**Sorting nexin (SNX18) in Gallus gallus**

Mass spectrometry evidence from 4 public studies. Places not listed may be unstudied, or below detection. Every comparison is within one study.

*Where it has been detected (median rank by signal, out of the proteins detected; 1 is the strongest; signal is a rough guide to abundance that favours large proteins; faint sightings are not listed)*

bursa of Fabricius (Gallus gallus with Reticuloendotheliosis virus)	no. 1700 of 5600 (1 study)
liver	no. 3100 of 5300 (1 study)
brain	no. 3900 of 6300 (1 study)
chondrogenic micromass culture	no. 4100 of 5900 (1 study)

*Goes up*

day 15 vs day 1 of chondrogenic culture, in chondrogenic micromass cultures from chicken embryonic limb bud chondroprogenitor cells: 2.9× (n=3)
day 6 vs day 1 of chondrogenic culture, in chondrogenic micromass cultures from chicken embryonic limb bud chondroprogenitor cells: 2.5× (n=3)